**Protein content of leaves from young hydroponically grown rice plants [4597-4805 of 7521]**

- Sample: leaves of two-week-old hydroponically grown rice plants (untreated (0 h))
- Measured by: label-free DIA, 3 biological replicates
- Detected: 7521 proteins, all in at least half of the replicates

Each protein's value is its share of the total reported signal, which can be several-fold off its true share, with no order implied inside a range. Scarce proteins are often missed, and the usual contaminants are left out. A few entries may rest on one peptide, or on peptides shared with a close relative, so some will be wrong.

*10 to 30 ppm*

| gene | description |
| --- | --- |
| ABCG53 | ABC transporter G family member 53 |
| ARP2 | Actin-related protein 2 |
| B7EIN5 | non-specific serine/threonine protein kinase |
| CBT | Calmodulin-binding transcription activator CBT |
| Cht6 | Chitinase 6 |
| CPK28 | Calcium-dependent protein kinase 28 |
| FTSH9 | ATP-dependent zinc metalloprotease FTSH 9, chloroplastic/mitochondrial |
| GRXC8 | Glutaredoxin-C8 |
| GSK4 | Shaggy-related protein kinase GSK4 |
| GSTF1 | Probable glutathione S-transferase GSTF1 |
| HD6 | Casein kinase II subunit alpha-2 |
| HXK3 | Hexokinase-3 |
| KSL8 | Stemar-13-ene synthase |
| LOC_Os03g24810 | MCAfunc domain-containing protein |
| LOC_Os10g12690 | RNA-directed DNA polymerase |
| LOC_Os10g38730 | Glutathione S-transferase |
| LSM1 | U6 snRNA-associated Sm-like protein LSm1 |
| MCM7 | DNA replication licensing factor MCM7 |
| ME6 | NADP-dependent malic enzyme, chloroplastic |
| MTR1 | Arogenate dehydratase mutant |
| OJ1003_C09.7-1 | Uncharacterized protein |
| OJ1288_A07.4 | Polygalacturonase |
| OJ1442_E05.18 | Forever young oxidoreductase |
| OJ1641_C04.124-2 | Eukaryotic translation initiation factor 3 subunit E |
| OJ1720_F04.113 | ARF GAP-like zinc finger-containing protein-like |
| Os01g0103600 | Probable 3-beta-hydroxysteroid-Delta(8),Delta(7)-isomerase |
| Os01g0149400 | Os01g0149400 protein |
| Os01g0152000 | non-specific serine/threonine protein kinase |
| Os01g0169500 | Os01g0169500 protein |
| Os01g0237100 | Os01g0237100 protein |
| Os01g0239100 | DnaJ-like protein |
| Os01g0239700 | Leucine-rich receptor-like protein kinase |
| Os01g0271500 | NEDD8-activating enzyme E1 catalytic subunit |
| Os01g0329900 | Os01g0329900 protein |
| Os01g0367900 | Probable chromatin-remodeling complex ATPase chain |
| Os01g0511200 | Os01g0511200 protein |
| Os01g0647100 | ADP,ATP carrier protein |
| Os01g0649900 | Os01g0649900 protein |
| Os01g0706700 | Anoctamin-like protein Os01g0706700 |
| Os01g0717400 | Cysteine-sulphoxide lyase-like |
| Os01g0732000 | Os01g0732000 protein |
| Os01g0757500 | Calcyclin-binding protein |
| Os01g0788400 | Pectinesterase |
| Os01g0830500 | Os01g0830500 protein |
| Os01g0831200 | BAG domain containing protein-like |
| Os01g0935400 | Os01g0935400 protein |
| Os01g0943800 | Os01g0943800 protein |
| Os02g0114400 | Os02g0114400 protein |
| Os02g0525600 | Os02g0525600 protein |
| Os02g0580500 | Prohibitin |
| Os02g0593700 | Os02g0593700 protein |
| Os02g0597800 | Os02g0597800 protein |
| Os02g0610800 | Protein TAB2 homolog, chloroplastic |
| Os02g0624400 | Hexosyltransferase |
| Os02g0662200 | Os02g0662200 protein |
| Os02g0670500 | Os02g0670500 protein |
| Os02g0721700 | Os02g0721700 protein |
| Os02g0724600 | Os02g0724600 protein |
| Os02g0725600 | tRNA (guanine(9)-N(1))-methyltransferase |
| Os02g0741900 | Os02g0741900 protein |
| Os02g0760500 | Ethylene-responsive protein |
| Os02g0816200 | Family II lipase EXL4 |
| Os02g0831300 | Os02g0831300 protein |
| Os03g0186800 | Os03g0186800 protein |
| Os03g0224300 | Trehalose 6-phosphate phosphatase |
| Os03g0239400 | Os03g0239400 protein |
| Os03g0266700 | Os03g0266700 protein |
| Os03g0293100 | Os03g0293100 protein |
| Os03g0336500 | Os03g0336500 protein |
| Os03g0367900 | Os03g0367900 protein |
| Os03g0369800 | Os03g0369800 protein |
| Os03g0395300 | Myosin heavy chain-like |
| Os03g0628900 | Prefoldin subunit 4 |
| Os03g0666500 | Os03g0666500 protein |
| Os03g0670100 | Os03g0670100 protein |
| Os03g0802500 | AAA-type ATPase |
| Os03g0833100 | Os03g0833100 protein |
| Os04g0156200 | Os04g0156200 protein |
| Os04g0165300 | OSJNBa0019G23.5 protein |
| Os04g0173800 | Lectin |
| Os04g0244400 | Prostaglandin E synthase 2 |
| Os04g0266900 | transketolase |
| Os04g0341500 | Os04g0341500 protein |
| Os04g0395700 | Os04g0395700 protein |
| Os04g0432400 | Alkaline/neutral invertase |
| Os04g0496800 | Mitochondrial proton/calcium exchanger protein |
| Os04g0525600 | ATP-dependent Clp protease proteolytic subunit |
| Os04g0610500 | Methionine aminopeptidase |
| Os04g0689000 | Peroxidase |
| Os05g0102000 | Os05g0102000 protein |
| Os05g0117864 | Os05g0117864 protein |
| Os05g0159200 | GDSL lipase/acylhydrolase |
| Os05g0247500 | Os05g0247500 protein |
| Os05g0301600 | Os05g0301600 protein |
| Os05g0316200 | Os05g0316200 protein |
| Os05g0338966 | Os05g0338966 protein |
| Os05g0344400 | CASP-like protein 4B4 |
| Os05g0392700 | Os05g0392700 protein |
| Os05g0431700 | Os05g0431700 protein |
| Os05g0475300 | Os05g0475300 protein |
| Os05g0502500 | Os05g0502500 protein |
| Os05g0587000 | Os05g0587000 protein |
| Os05g0590000 | Nucleoid DNA-binding protein |
| Os06g0130500 | Peptidyl-prolyl cis-trans isomerase |
| Os06g0334300 | Os06g0334300 protein |
| Os06g0524500 | Os06g0524500 protein |
| Os06g0563300 | Serine/threonine protein phosphatase 2A 55 kDa regulatory subunit B alpha isoform |
| Os06g0564500 | Cysteine synthase |
| Os06g0681700 | Os06g0681700 protein |
| Os06g0715500 | Translocon-associated protein subunit alpha |
| Os06g0716000 | Os06g0716000 protein |
| Os06g0731300 | Os06g0731300 protein |
| Os07g0237100 | Os07g0237100 protein |
| Os07g0414800 | F-actin-capping protein subunit alpha |
| Os07g0573400 | Carboxyl-terminal proteinase |
| Os07g0633600 | Os07g0633600 protein |
| Os08g0109900 | Survival of motor neuron-related-splicing factor 30 |
| Os08g0200500 | Os08g0200500 protein |
| Os08g0203400 | non-specific serine/threonine protein kinase |
| Os08g0205200 | Os08g0205200 protein |
| Os08g0323000 | Signal recognition particle subunit SRP68 |
| Os08g0430600 | Os08g0430600 protein |
| Os08g0560500 | Carboxypeptidase |
| Os09g0375400 | Calmodulin-binding protein |
| Os09g0407900 | Os09g0407900 protein |
| Os09g0413100 | Os09g0413100 protein |
| Os09g0438400 | Os09g0438400 protein |
| Os09g0453500 | Nucleoporin p58 nucleoporin p45 |
| Os09g0460500 | Os09g0460500 protein |
| Os09g0463700 | AT hook-containing MAR-binding protein |
| Os09g0482200 | Os09g0482200 protein |
| Os09g0516300 | Os09g0516300 protein |
| Os09g0543100 | Phospholipase D |
| Os10g0415800 | Acylamino-acid-releasing enzyme 2 |
| Os10g0479600 | Os10g0479600 protein |
| Os10g0525400 | glutathione transferase |
| Os10g0539900 | Os10g0539900 protein |
| Os11g0526200 | Os11g0526200 protein |
| Os11g0558300 | Long-chain-fatty-acid--CoA ligase |
| Os11g0586900 | Os11g0586900 protein |
| Os11g0653300 | Os11g0653300 protein |
| Os11g0689400 | RNA helicase |
| Os11g0707700 | Elongin-C |
| Os12g0123900 | Os12g0123900 protein |
| Os12g0175700 | Transmembrane 9 superfamily member |
| Os12g0479900 | Os12g0479900 protein |
| Os12g0507600 | Os12g0507600 protein |
| Os12g0538300 | Conserved oligomeric Golgi complex subunit 8 |
| Os12g0540700 | Os12g0540700 protein |
| Os12g0569700 | Os12g0569700 protein |
| Os12g0596800 | Os12g0596800 protein |
| Os12g0611200 | DEAD-box ATP-dependent RNA helicase 9 |
| Os12g0618150 | Os12g0618150 protein |
| Os12g0641300 | Os12g0641300 protein |
| OSJNBa0091P11.4 | DUF304 domain-containing protein |
| OSJNBa0095N06.18 | Protein DETOXIFICATION |
| OsJ_04681 | DUF255 domain-containing protein |
| OsJ_04843 | RING-type domain-containing protein |
| OsJ_05019 | Uncharacterized protein |
| OsJ_05410 | DNA-directed RNA polymerase subunit |
| OsJ_05621 | Uncharacterized protein |
| OsJ_06341 | CTLH domain-containing protein |
| OsJ_06877 | Uncharacterized protein |
| OsJ_09065 | Uncharacterized protein |
| OsJ_09449 | RRM domain-containing protein |
| OsJ_09594 | Peptidase S59 domain-containing protein |
| OsJ_10143 | Prokaryotic-type class I peptide chain release factors domain-containing protein |
| OsJ_10362 | Uncharacterized protein |
| OsJ_10467 | 6-phosphofructo-2-kinase domain-containing protein |
| OsJ_10941 | Uncharacterized protein |
| OsJ_11500 | Uncharacterized protein |
| OsJ_11680 | UDP-glucose 6-dehydrogenase |
| OsJ_12264 | Protein kinase domain-containing protein |
| OsJ_15394 | OSJNBa0043L24.5 protein |
| OsJ_15623 | OSJNBa0011L07.8 protein |
| OsJ_16094 | Uncharacterized protein |
| OsJ_16689 | OSJNBa0088H09.10 protein |
| OsJ_18482 | PsbP C-terminal domain-containing protein |
| OsJ_19346 | Uncharacterized protein |
| OsJ_21150 | Uncharacterized protein |
| OsJ_21451 | Uncharacterized protein |
| OsJ_22617 | Arogenate dehydrogenase isoform 2 |
| OsJ_24300 | PCI domain-containing protein |
| OsJ_25422 | Methyltransferase type 11 domain-containing protein |
| OsJ_26394 | non-specific serine/threonine protein kinase |
| OsJ_26678 | DNA-directed RNA polymerase III subunit RPC5 |
| OsJ_26819 | Chloride channel protein |
| OsJ_27510 | Uncharacterized protein |
| OsJ_29498 | Uncharacterized protein |
| OsJ_30726 | DUF7792 domain-containing protein |
| OsJ_31954 | Uncharacterized protein |
| OsJ_32054 | Small ribosomal subunit protein bS18c |
| OsJ_32088 | Bifunctional inhibitor/plant lipid transfer protein/seed storage helical domain-containing protein |
| OsJ_32116 | Uncharacterized protein |
| OsJ_32854 | Histone-binding protein RBBP4 N-terminal domain-containing protein |
| OsJ_33337 | alcohol dehydrogenase |
| OsJ_34536 | Adenylyl-sulfate kinase |
| OsJ_36255 | LIM zinc-binding domain-containing protein |
| OsJ_36971 | Uncharacterized protein |
| P0021G06.113 | Os07g0249600 protein |
| P0524E08.112 | Os07g0623300 protein |
| PPT1 | Phosphoenolpyruvate/phosphate translocator 1, chloroplastic |
| psbN | Protein PsbN |
| PYRC | Dihydroorotase, mitochondrial |
| QSOX1 | Sulfhydryl oxidase 1 |
| RFC4 | Replication factor C subunit 4 |
| SPS5 | Probable sucrose-phosphate synthase 5 |
| TRS130 | Trafficking protein particle complex II-specific subunit 130 homolog |
| VDAC6 | Mitochondrial outer membrane protein porin 6 |